**FBXO36 – F-box only protein 36 in Homo sapiens**

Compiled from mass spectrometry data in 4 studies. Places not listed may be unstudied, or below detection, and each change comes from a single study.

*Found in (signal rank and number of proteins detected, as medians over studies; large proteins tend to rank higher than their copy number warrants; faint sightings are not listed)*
- NT2-D1 cells | no. 1900 of 4800 (1 study)
- sperm | no. 2900 of 6800 (2 studies, 2700 to 3200)

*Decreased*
- influenza A virus infection (18 h) vs mock [human A549 cells]: quantified only in mock (n=3)